**Oryza sativa Os03g0721200 Os03g0721200 protein [Q0DP22]**

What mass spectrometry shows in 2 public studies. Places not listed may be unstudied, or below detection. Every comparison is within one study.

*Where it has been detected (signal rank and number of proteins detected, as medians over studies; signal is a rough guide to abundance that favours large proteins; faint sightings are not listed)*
- shoot  no. 1900 of 4300 (1 study)
- seedling  no. 1800 of 4200 (1 study)
- shoot (Oryza sativa with Rhizoctonia solani)  no. 1900 of 4300 (1 study)